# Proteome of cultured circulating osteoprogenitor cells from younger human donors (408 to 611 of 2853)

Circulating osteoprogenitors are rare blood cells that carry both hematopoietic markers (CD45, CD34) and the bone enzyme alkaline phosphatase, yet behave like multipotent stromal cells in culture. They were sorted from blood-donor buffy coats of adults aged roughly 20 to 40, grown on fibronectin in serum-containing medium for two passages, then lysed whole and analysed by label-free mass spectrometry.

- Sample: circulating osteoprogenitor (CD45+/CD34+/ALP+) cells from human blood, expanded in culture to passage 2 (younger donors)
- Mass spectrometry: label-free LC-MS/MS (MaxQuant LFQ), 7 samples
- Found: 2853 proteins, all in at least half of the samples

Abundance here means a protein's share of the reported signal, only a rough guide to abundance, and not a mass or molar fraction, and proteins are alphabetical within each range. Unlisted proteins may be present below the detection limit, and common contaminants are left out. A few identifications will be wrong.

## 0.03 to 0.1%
- ACSL1
- ADA
- ADA2
- ALYREF
- APAF1
- APOBR
- ATOX1
- CAPNS1
- CD81
- CYCS
- EIF4B
- EPB41L3
- ERH
- GNB4
- HADHA
- HNMT
- ITGAM
- KYNU
- LAMP2
- LAMTOR5
- LGALS9
- LIPA
- MPEG1
- MRC1
- MYH14
- NAMPT
- NAPA
- NIBAN1
- PCBP2
- PDIA4
- PHPT1
- PRKCSH
- PSMD13
- RBMX
- RPL23
- RPL31
- RPL4
- RPL5
- RPS13
- RPS25
- RPS26/RPS26P11
- SEC63
- SNU13
- SRSF7
- SUN2
- TMOD3
- UGGT1
- YBX1
- YWHAH

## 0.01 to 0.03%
- AARS1
- ACTR1A
- ADH5
- ADK
- AHCY
- AHCYL1
- ANKFY1
- ARF4
- ARHGEF7
- ARL8B
- ATP1A1
- ATP5F1C
- BASP1
- BID
- BIN2
- BLVRA
- CALU
- CAPN2
- CBR1
- CBX3
- CCT2
- CCT3
- CCT8
- CD14
- CD163
- CD209
- CD47
- CD74
- CLTA
- COPB1
- COPG1
- COPZ1
- CORO1B
- COX5B
- CYBA
- CYFIP1
- CYRIB
- DDT/DDTL
- DDX3X
- DDX5
- DDX6
- DNASE2
- DOCK10
- EFTUD2
- EIF1
- EIF3F
- EIF3M
- EIF4H
- EIF6
- FABP3
- FAM98B
- FKBP2
- FTL
- GBA1
- GLRX3
- GLUD1/GLUD2
- GM2A
- GNPDA1
- GPD2
- GSDMD
- GSPT1
- H1-5
- HINT1
- HK1
- HK3
- HLA-DPB1
- HMOX1
- HNRNPA0
- HNRNPAB
- HNRNPUL2
- HSP90AB4P
- IL4I1
- IPO5
- LAMTOR3
- LAMTOR4
- LSM3
- LYN
- LYPLA2
- M6PR
- MAN2B1
- MAPK1
- MAPRE1
- MATR3
- MGST3
- MRPL12
- NANS
- NARS1
- NCKAP1L
- NLN
- NMES1
- NSF
- NUDT21
- NUTF2
- PAFAH1B2
- PARVG
- PCMT1
- PLBD2
- PLEKHO2
- PLIN3
- PPP1CA
- PRDX5
- PSMA1
- PSMA2
- PSMA3
- PSMA6
- PSMA7
- PSMB1
- PSMB10
- PSMB2
- PSMB3
- PSMB8
- PTPA
- PYCARD
- RAB5C
- RPL13
- RPL15
- RPL27A
- RPL32
- RPL7
- RPS11
- RPS14
- RPS15A
- RPS16
- RPS18
- RPS5
- SAR1A
- SCP2
- SCPEP1
- SEC22B
- SELENOF
- SERBP1
- SERPINB1
- SH3BGRL
- SKP1
- SLC25A3
- SLC25A5
- SNRPE
- SNX2
- SQOR
- SRP9
- SRSF1
- ST13/ST13P5
- STAT3
- SUB1
- TAPBP
- TARDBP
- TUBB2A
- TUFM
- UBE2N/UBE2NL
- UFL1
- UFM1
- UQCRC2
- VPS29
- XRCC6
- ZYX